## PF3D7_1359400 CUGBP Elav-like family member 1 in Plasmodium falciparum

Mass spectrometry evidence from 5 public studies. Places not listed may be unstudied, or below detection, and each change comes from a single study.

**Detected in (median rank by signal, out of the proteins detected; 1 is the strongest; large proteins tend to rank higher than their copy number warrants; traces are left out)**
• cultured cells [#240 of 3800 (2 studies, 170 to 300)]
• asexual blood stage (Plasmodium falciparum with Homo sapiens) [#350 of 5900 (1 study)]
• cultured cells (Plasmodium falciparum with Homo sapiens) [#280 of 2500 (1 study)]
• gametocytes [#370 of 4300 (1 study)]
• stage V gametocytes [#520 of 2300 (1 study)]